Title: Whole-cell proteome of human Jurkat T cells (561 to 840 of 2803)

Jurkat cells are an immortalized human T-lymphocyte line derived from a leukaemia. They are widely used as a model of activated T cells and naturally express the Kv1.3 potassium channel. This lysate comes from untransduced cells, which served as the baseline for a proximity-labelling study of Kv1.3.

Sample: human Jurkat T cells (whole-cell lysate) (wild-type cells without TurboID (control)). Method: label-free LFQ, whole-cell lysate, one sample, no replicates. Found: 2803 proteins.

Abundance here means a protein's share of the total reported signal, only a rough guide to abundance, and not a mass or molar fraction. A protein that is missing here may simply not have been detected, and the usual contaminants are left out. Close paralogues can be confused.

- FARSA – Phenylalanine--tRNA ligase alpha subunit; 300 ppm
- KIF5B – Kinesin-1 heavy chain; 300 ppm
- LCK – Tyrosine-protein kinase Lck; 290 ppm
- RRM2 – Ribonucleoside-diphosphate reductase subunit M2; 290 ppm
- GMFG – Glia maturation factor gamma; 290 ppm
- GDI1 – Rab GDP dissociation inhibitor alpha; 290 ppm
- RBM3 – RNA-binding protein 3; 290 ppm
- GLUL – Glutamine synthetase; 290 ppm
- YWHAH – 14-3-3 protein eta; 290 ppm
- HTATSF1 – 17S U2 SnRNP complex component HTATSF1; 290 ppm
- EIF3J – Eukaryotic translation initiation factor 3 subunit J; 290 ppm
- GTF2I – General transcription factor II-I; 290 ppm
- SEPTIN1 – Septin-1; 290 ppm
- NAT10 – RNA cytidine acetyltransferase; 290 ppm
- EVL – Ena/VASP-like protein; 290 ppm
- GRB2 – Growth factor receptor-bound protein 2; 290 ppm
- EIF3F – Eukaryotic translation initiation factor 3 subunit F; 290 ppm
- RNASEH2C – Ribonuclease H2 subunit C; 290 ppm
- NUDT21 – Cleavage and polyadenylation specificity factor subunit 5; 290 ppm
- CDC37 – Hsp90 co-chaperone Cdc37; 290 ppm
- RBM4/RBM4B – RNA-binding protein 4; 290 ppm
- ATP6V1B2 – V-type proton ATPase subunit B, brain isoform; 280 ppm
- RAE1 – mRNA export factor RAE1; 280 ppm
- DYNLL2 – Dynein light chain 2, cytoplasmic; 280 ppm
- NOLC1 – Nucleolar and coiled-body phosphoprotein 1; 280 ppm
- DBNL – Drebrin-like protein; 280 ppm
- GLRX3 – Glutaredoxin-3; 280 ppm
- BZW1 – eIF5-mimic protein 2; 280 ppm
- SNRPC – U1 small nuclear ribonucleoprotein C; 280 ppm
- PDIA6 – Protein disulfide-isomerase A6; 280 ppm
- USP11 – Ubiquitin carboxyl-terminal hydrolase 11; 280 ppm
- PGLS – 6-phosphogluconolactonase; 280 ppm
- FNBP1 – Formin-binding protein 1; 280 ppm
- SRSF9 – Serine/arginine-rich splicing factor 9; 280 ppm
- LIG1 – DNA ligase 1; 280 ppm
- ADSL – Adenylosuccinate lyase; 280 ppm
- FH – Fumarate hydratase, mitochondrial; 280 ppm
- SHMT2 – Serine hydroxymethyltransferase, mitochondrial; 280 ppm
- PRPF6 – Pre-mRNA-processing factor 6; 270 ppm
- TXNL1 – Thioredoxin-like protein 1; 270 ppm
- GLO1 – Lactoylglutathione lyase; 270 ppm
- EIF4H – Eukaryotic translation initiation factor 4H; 270 ppm
- EIF2B2 – Translation initiation factor eIF2B subunit beta; 270 ppm
- PSMB4 – Proteasome subunit beta type-4; 270 ppm
- ANXA11 – Annexin A11; 270 ppm
- LRRC47 – Leucine-rich repeat-containing protein 47; 270 ppm
- PSMC6 – 26S proteasome regulatory subunit 10B; 270 ppm
- RCSD1 – CapZ-interacting protein; 270 ppm
- NSFL1C – NSFL1 cofactor p47; 270 ppm
- SMU1 – WD40 repeat-containing protein SMU1; 270 ppm
- BAG6 – Large proline-rich protein BAG6; 270 ppm
- TFRC – Transferrin receptor protein 1; 270 ppm
- SKP1 – S-phase kinase-associated protein 1; 270 ppm
- EIF1 – Eukaryotic translation initiation factor 1; 270 ppm
- PSMC4 – 26S proteasome regulatory subunit 6B; 270 ppm
- PSMB3 – Proteasome subunit beta type-3; 270 ppm
- SH2D1A – SH2 domain-containing protein 1A; 270 ppm
- DNM2 – Dynamin-2; 260 ppm
- ATP6V1A – V-type proton ATPase catalytic subunit A; 260 ppm
- TUFM – Elongation factor Tu, mitochondrial; 260 ppm
- RPA3 – Replication protein A 14 kDa subunit; 260 ppm
- UBR4 – E3 ubiquitin-protein ligase UBR4; 260 ppm
- UBAP2L – Ubiquitin-associated protein 2-like; 260 ppm
- TOP2B – DNA topoisomerase 2-beta; 260 ppm
- RPL24 – Large ribosomal subunit protein eL24; 260 ppm
- SAE1 – SUMO-activating enzyme subunit 1; 260 ppm
- CDV3 – Protein CDV3 homolog; 260 ppm
- APEH – Acylamino-acid-releasing enzyme; 260 ppm
- COPG1 – Coatomer subunit gamma-1; 260 ppm
- TRA2B – Transformer-2 protein homolog beta; 260 ppm
- SNRPA – U1 small nuclear ribonucleoprotein A; 260 ppm
- NOP2 – 28S rRNA (cytosine(4447)-C(5))-methyltransferase; 260 ppm
- CAPZA2 – F-actin-capping protein subunit alpha-2; 260 ppm
- RNPS1 – RNA-binding protein with serine-rich domain 1; 260 ppm
- RPL28 – Large ribosomal subunit protein eL28; 260 ppm
- API5 – Apoptosis inhibitor 5; 250 ppm
- UBE2V2 – Ubiquitin-conjugating enzyme E2 variant 2; 250 ppm
- SARS1 – Serine--tRNA ligase, cytoplasmic; 250 ppm
- NIT2 – Omega-amidase NIT2; 250 ppm
- GLOD4 – Glyoxalase domain-containing protein 4; 250 ppm
- ARPC5 – Actin-related protein 2/3 complex subunit 5; 250 ppm
- GNAI2 – Guanine nucleotide-binding protein G(i) subunit alpha-2; 250 ppm
- XPO7 – Exportin-7; 250 ppm
- LRPPRC – Leucine-rich PPR motif-containing protein, mitochondrial; 250 ppm
- SNW1 – SNW domain-containing protein 1; 250 ppm
- SH3BGRL3 – SH3 domain-binding glutamic acid-rich-like protein 3; 250 ppm
- SF3B5 – Splicing factor 3B subunit 5; 250 ppm
- SH3BGRL – Adapter SH3BGRL; 250 ppm
- RPS15 – Small ribosomal subunit protein uS19; 250 ppm
- PNN – Pinin; 250 ppm
- DNAJC9 – DnaJ homolog subfamily C member 9; 250 ppm
- PSMC3 – 26S proteasome regulatory subunit 6A; 250 ppm
- NPEPPS – Puromycin-sensitive aminopeptidase; 250 ppm
- RFC2 – Replication factor C subunit 2; 250 ppm
- SMARCA4 – SWI/SNF-related matrix-associated actin-dependent regulator of chromatin subfamily A member 4; 250 ppm
- NUP50 – Nuclear pore complex protein Nup50; 250 ppm
- NUTF2 – Nuclear transport factor 2; 250 ppm
- IPO7 – Importin-7; 250 ppm
- U2SURP – U2 snRNP-associated SURP motif-containing protein; 250 ppm
- SNRPE – Small nuclear ribonucleoprotein E; 250 ppm
- PABPN1/BCL2L2 – Polyadenylate-binding protein 2; 250 ppm
- RHOA/RHOC – Transforming protein RhoA; 250 ppm
- CPSF6 – Cleavage and polyadenylation specificity factor subunit 6; 250 ppm
- HP1BP3 – Heterochromatin protein 1-binding protein 3; 250 ppm
- SORD – Sorbitol dehydrogenase; 250 ppm
- PSMB5 – Proteasome subunit beta type-5; 240 ppm
- U2AF1 – Splicing factor U2AF 35 kDa subunit; 240 ppm
- AKR1A1 – Aldo-keto reductase family 1 member A1; 240 ppm
- ACAP1 – Arf-GAP with coiled-coil, ANK repeat and PH domain-containing protein 1; 240 ppm
- WDR12 – Ribosome biogenesis protein WDR12; 240 ppm
- NPM3 – Nucleoplasmin-3; 240 ppm
- TPI1 – Triosephosphate isomerase; 240 ppm
- EHD1 – EH domain-containing protein 1; 240 ppm
- MCTS1 – Malignant T-cell-amplified sequence 1; 240 ppm
- MARCKSL1 – MARCKS-related protein; 240 ppm
- DDX18 – ATP-dependent RNA helicase DDX18; 240 ppm
- LRRFIP1 – Leucine-rich repeat flightless-interacting protein 1; 240 ppm
- BCLAF1 – Bcl-2-associated transcription factor 1; 240 ppm
- PGM1 – Phosphoglucomutase-1; 240 ppm
- USP39 – Ubiquitin carboxyl-terminal hydrolase 39; 240 ppm
- BOP1 – Ribosome biogenesis protein BOP1; 240 ppm
- PPP2R2A – Serine/threonine-protein phosphatase 2A 55 kDa regulatory subunit B alpha isoform; 240 ppm
- CSTB – Cystatin-B; 240 ppm
- UBTF – Nucleolar transcription factor 1; 240 ppm
- LEF1 – Lymphoid enhancer-binding factor 1; 240 ppm
- FASN – Fatty acid synthase; 240 ppm
- VRK1 – Serine/threonine-protein kinase VRK1; 240 ppm
- HCLS1 – Hematopoietic lineage cell-specific protein; 240 ppm
- VBP1 – Prefoldin subunit 3; 240 ppm
- ADSS2 – Adenylosuccinate synthetase isozyme 2; 230 ppm
- RNASEH2B – Ribonuclease H2 subunit B; 230 ppm
- XRN2 – 5'-3' exoribonuclease 2; 230 ppm
- RPS25 – Small ribosomal subunit protein eS25; 230 ppm
- HYOU1 – Hypoxia up-regulated protein 1; 230 ppm
- RPS24 – Small ribosomal subunit protein eS24; 230 ppm
- CSDE1 – Cold shock domain-containing protein E1; 230 ppm
- PSME3 – Proteasome activator complex subunit 3; 230 ppm
- NUP155 – Nuclear pore complex protein Nup155; 230 ppm
- USP5 – Ubiquitin carboxyl-terminal hydrolase 5; 230 ppm
- AIMP1 – Aminoacyl tRNA synthase complex-interacting multifunctional protein 1; 230 ppm
- HMGB3 – High mobility group protein B3; 230 ppm
- MTA2 – Metastasis-associated protein MTA2; 230 ppm
- OXSR1 – Serine/threonine-protein kinase OSR1; 230 ppm
- RPS2 – Small ribosomal subunit protein uS5; 230 ppm
- TCERG1 – Transcription elongation regulator 1; 230 ppm
- GRAP2 – GRB2-related adapter protein 2; 230 ppm
- WARS1 – Tryptophan--tRNA ligase, cytoplasmic; 230 ppm
- PLIN3 – Perilipin-3; 230 ppm
- DHX37 – Probable ATP-dependent RNA helicase DHX37; 220 ppm
- THOC2 – THO complex subunit 2; 220 ppm
- CARS1 – Cysteine--tRNA ligase, cytoplasmic; 220 ppm
- ATP5PO – ATP synthase peripheral stalk subunit OSCP, mitochondrial; 220 ppm
- BID – BH3-interacting domain death agonist; 220 ppm
- CNN2 – Calponin-2; 220 ppm
- PPP1R7 – Protein phosphatase 1 regulatory subunit 7; 220 ppm
- RPL23A – Large ribosomal subunit protein uL23; 220 ppm
- CTSD – Cathepsin D; 220 ppm
- SUPT5H – Transcription elongation factor SPT5; 220 ppm
- GNPDA1 – Glucosamine-6-phosphate deaminase 1; 220 ppm
- IGF2BP1 – Insulin-like growth factor 2 mRNA-binding protein 1; 220 ppm
- EIF4A2 – Eukaryotic initiation factor 4A-II; 220 ppm
- PAPSS1 – Bifunctional 3'-phosphoadenosine 5'-phosphosulfate synthase 1; 220 ppm
- SON – Protein SON; 220 ppm
- SART1 – U4/U6.U5 tri-snRNP-associated protein 1; 220 ppm
- RPL35 – Large ribosomal subunit protein uL29; 220 ppm
- RFC4 – Replication factor C subunit 4; 220 ppm
- PSMD8 – 26S proteasome non-ATPase regulatory subunit 8; 210 ppm
- SEC13 – Protein SEC13 homolog; 210 ppm
- FYB1 – FYN-binding protein 1; 210 ppm
- SRP14 – Signal recognition particle 14 kDa protein; 210 ppm
- EIF2A – Eukaryotic translation initiation factor 2A; 210 ppm
- PTPA – Serine/threonine-protein phosphatase 2A activator; 210 ppm
- MAPK1 – Mitogen-activated protein kinase 1; 210 ppm
- GOLGA2 – Golgin subfamily A member 2; 210 ppm
- NAA10 – N-alpha-acetyltransferase 10; 210 ppm
- MAT2B – Methionine adenosyltransferase 2 subunit beta; 210 ppm
- PSMD4 – 26S proteasome non-ATPase regulatory subunit 4; 210 ppm
- RSL1D1 – Ribosomal L1 domain-containing protein 1; 210 ppm
- HSD17B10 – 3-hydroxyacyl-CoA dehydrogenase type-2; 210 ppm
- ZC3HAV1 – Zinc finger CCCH-type antiviral protein 1; 210 ppm
- MYBBP1A – Myb-binding protein 1A; 210 ppm
- PSIP1 – PC4 and SFRS1-interacting protein; 210 ppm
- ELOC – Elongin-C; 210 ppm
- MOV10 – Helicase MOV-10; 210 ppm
- XPO5 – Exportin-5; 210 ppm
- FLII – Protein flightless-1 homolog; 210 ppm
- SMARCE1 – SWI/SNF-related matrix-associated actin-dependent regulator of chromatin subfamily E member 1; 210 ppm
- RNASEH2A – Ribonuclease H2 subunit A; 210 ppm
- ISG15 – Ubiquitin-like protein ISG15; 210 ppm
- KPNA3 – Importin subunit alpha-4; 200 ppm
- UBA6 – Ubiquitin-like modifier-activating enzyme 6; 200 ppm
- THOC1 – THO complex subunit 1; 200 ppm
- CNOT1 – CCR4-NOT transcription complex subunit 1; 200 ppm
- UBE2L3 – Ubiquitin-conjugating enzyme E2 L3; 200 ppm
- PRDX3 – Thioredoxin-dependent peroxide reductase, mitochondrial; 200 ppm
- DDX24 – ATP-dependent RNA helicase DDX24; 200 ppm
- SMC1A – Structural maintenance of chromosomes protein 1A; 200 ppm
- RPL14 – Large ribosomal subunit protein eL14; 200 ppm
- RPL27A – Large ribosomal subunit protein uL15; 200 ppm
- DDX42 – ATP-dependent RNA helicase DDX42; 200 ppm
- SRI – Sorcin; 200 ppm
- CSNK2A2 – Casein kinase II subunit alpha'; 200 ppm
- COPS6 – COP9 signalosome complex subunit 6; 200 ppm
- PBK – Lymphokine-activated killer T-cell-originated protein kinase; 200 ppm
- KDM1A – Lysine-specific histone demethylase 1A; 200 ppm
- YBX3 – Y-box-binding protein 3; 200 ppm
- PTPRC – Receptor-type tyrosine-protein phosphatase C; 200 ppm
- FUBP3 – Far upstream element-binding protein 3; 200 ppm
- TSNAX – Translin-associated protein X; 200 ppm
- DHPS – Deoxyhypusine synthase; 190 ppm
- TXNDC17 – Thioredoxin domain-containing protein 17; 190 ppm
- MTREX – Exosome RNA helicase MTR4; 190 ppm
- CDK2 – Cyclin-dependent kinase 2; 190 ppm
- ALYREF – THO complex subunit 4; 190 ppm
- SRP72 – Signal recognition particle subunit SRP72; 190 ppm
- G3BP2 – Ras GTPase-activating protein-binding protein 2; 190 ppm
- WDHD1 – WD repeat and HMG-box DNA-binding protein 1; 190 ppm
- BCAS2 – Pre-mRNA-splicing factor SPF27; 190 ppm
- RFC5 – Replication factor C subunit 5; 190 ppm
- PSMD7 – 26S proteasome non-ATPase regulatory subunit 7; 190 ppm
- PPIB – Peptidyl-prolyl cis-trans isomerase B; 190 ppm
- DRG1 – Developmentally-regulated GTP-binding protein 1; 190 ppm
- LSM2 – U6 snRNA-associated Sm-like protein LSm2; 190 ppm
- PSPC1 – Paraspeckle component 1; 190 ppm
- UCHL3 – Ubiquitin carboxyl-terminal hydrolase isozyme L3; 190 ppm
- RAD23A – UV excision repair protein RAD23 homolog A; 190 ppm
- ZNF326 – DBIRD complex subunit ZNF326; 190 ppm
- NMT1 – Glycylpeptide N-tetradecanoyltransferase 1; 190 ppm
- RNPEP – Aminopeptidase B; 180 ppm
- GLRX – Glutaredoxin-1; 180 ppm
- PHB1 – Prohibitin 1; 180 ppm
- DNAJB1 – DnaJ homolog subfamily B member 1; 180 ppm
- DNAJC7 – DnaJ homolog subfamily C member 7; 180 ppm
- TBL3 – Transducin beta-like protein 3; 180 ppm
- PSMB8 – Proteasome subunit beta type-8; 180 ppm
- PCMT1 – Protein-L-isoaspartate(D-aspartate) O-methyltransferase; 180 ppm
- CHORDC1 – Cysteine and histidine-rich domain-containing protein 1; 180 ppm
- DNAJA2 – DnaJ homolog subfamily A member 2; 180 ppm
- PPP6R1 – Serine/threonine-protein phosphatase 6 regulatory subunit 1; 180 ppm
- RUNX1 – Runt-related transcription factor 1; 180 ppm
- FIP1L1 – Pre-mRNA 3'-end-processing factor FIP1; 180 ppm
- CMPK1 – UMP-CMP kinase; 180 ppm
- DDX23 – Probable ATP-dependent RNA helicase DDX23; 180 ppm
- DDT/DDTL – D-dopachrome decarboxylase; 180 ppm
- SMC3 – Structural maintenance of chromosomes protein 3; 180 ppm
- STAG2 – Cohesin subunit SA-2; 180 ppm
- RPL13A – Large ribosomal subunit protein uL13; 180 ppm
- BLMH – Bleomycin hydrolase; 180 ppm
- TACC3 – Transforming acidic coiled-coil-containing protein 3; 180 ppm
- THOC3 – THO complex subunit 3; 180 ppm
- RPRD1B – Regulation of nuclear pre-mRNA domain-containing protein 1B; 180 ppm
- UHRF1 – E3 ubiquitin-protein ligase UHRF1; 180 ppm
- NAMPT – Nicotinamide phosphoribosyltransferase; 180 ppm
- FANCI – Fanconi anemia group I protein; 180 ppm
- RPL36 – Large ribosomal subunit protein eL36; 180 ppm
- XPOT – Exportin-T; 170 ppm
- MYO18A – Unconventional myosin-XVIIIa; 170 ppm
- AIMP2 – Aminoacyl tRNA synthase complex-interacting multifunctional protein 2; 170 ppm
- RBM25 – RNA-binding protein 25; 170 ppm
- GET3 – ATPase GET3; 170 ppm
- PHF6 – PHD finger protein 6; 170 ppm
- RFC3 – Replication factor C subunit 3; 170 ppm
- UGGT1 – UDP-glucose:glycoprotein glucosyltransferase 1; 170 ppm
- PTPN11 – Tyrosine-protein phosphatase non-receptor type 11; 170 ppm
- PABPC4 – Polyadenylate-binding protein 4; 170 ppm
- NSF – Vesicle-fusing ATPase; 170 ppm
- RAB1B/RAB1C – Ras-related protein Rab-1B; 170 ppm
- SRSF3 – Serine/arginine-rich splicing factor 3; 170 ppm
- CSK – Tyrosine-protein kinase CSK; 170 ppm
- PPAT – Amidophosphoribosyltransferase; 170 ppm
- PLAA – Phospholipase A-2-activating protein; 170 ppm
- TWF2 – Twinfilin-2; 170 ppm
- PFDN2 – Prefoldin subunit 2; 170 ppm
- USP47 – Ubiquitin carboxyl-terminal hydrolase 47; 170 ppm
- IMPA1 – Inositol monophosphatase 1; 170 ppm
- HMGA1 – High mobility group protein HMG-I/HMG-Y; 170 ppm
- NUDCD1 – NudC domain-containing protein 1; 170 ppm
- COPS4 – COP9 signalosome complex subunit 4; 170 ppm
- UCHL5 – Ubiquitin carboxyl-terminal hydrolase isozyme L5; 170 ppm
- RRP1B – Ribosomal RNA processing protein 1 homolog B; 170 ppm